Gpcpd1 – Glycerophosphocholine phosphodiesterase GPCPD1, Rattus norvegicus

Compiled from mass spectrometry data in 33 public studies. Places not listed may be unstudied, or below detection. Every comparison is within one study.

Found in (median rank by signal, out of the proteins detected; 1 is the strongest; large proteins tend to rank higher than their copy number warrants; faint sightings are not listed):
* lateral septum: no. 1100 of 3800 (1 study)
* cerebellar white matter: no. 1800 of 4900 (1 study)
* spinal cord: no. 2000 of 6200 (3 studies, 1400 to 2600)
* skeletal muscle: no. 1100 of 1700 (1 study)
* hippocampus: no. 2100 of 5600 (5 studies, 760 to 3300)
* cerebellum molecular layer: no. 2100 of 5100 (1 study)
* left ventricle: no. 2300 of 5400 (1 study)
* right ventricle: no. 2300 of 5300 (1 study)
* right atrium: no. 2500 of 5700 (1 study)
* left atrium: no. 2500 of 5600 (1 study)
* brain: no. 1800 of 2800 (5 studies, 190 to 2200)
* frontal cortex: no. 2700 of 5800 (2 studies, 2100 to 3200)
* heart left ventricle: no. 2100 of 3400 (3 studies, 1900 to 2600)
* neurointermediate lobe of pituitary: no. 3100 of 7400 (2 studies, 2300 to 4000)
* heart: no. 2600 of 4600 (5 studies, 1600 to 4200)
* trigeminal ganglion: no. 2700 of 4800 (1 study)
* cerebral cortex: no. 2700 of 3900 (1 study)
* NR8383 cells: no. 3700 of 6000 (1 study)

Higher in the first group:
* pregnancy (day 18 of gestation) vs non-pregnant [liver of adult female Wistar rats]: 1.9× (n=7)

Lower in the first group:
* iE-DAP (24 h) vs untreated [rat alveolar macrophage NR8383 cells]: 1.5× (n=4)
* Torin1 vs untreated, wild type [rat RCS chondrosarcoma cells]: 1.5× (n=4)
* Torin1 vs untreated, Fam134a knockout [rat RCS chondrosarcoma cells]: 1.6× (n=4)

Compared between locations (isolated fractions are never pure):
* brain vs liver [Rattus norvegicus]: quantified only in brain (n=3)
* skeletal muscle vs liver, both fresh frozen [Rattus norvegicus]: 7.3× higher (n=4)